# Clostridioides difficile Tellurite associated resistance protein (CD630_16390)

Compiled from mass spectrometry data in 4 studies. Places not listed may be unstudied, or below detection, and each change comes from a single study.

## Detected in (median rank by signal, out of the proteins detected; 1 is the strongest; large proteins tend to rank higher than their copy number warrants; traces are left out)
• cultured cells	no. 210 of 1600 (3 studies, 190 to 230)
• cultured cells (Clostridioides difficile with Agathobacter rectalis)	no. 300 of 1700 (1 study)

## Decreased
• spores of Clostridioides difficile 630 vs vegetative cells of Clostridioides difficile 630 grown in culture | spores vs vegetative cells | 2.3× (n=3)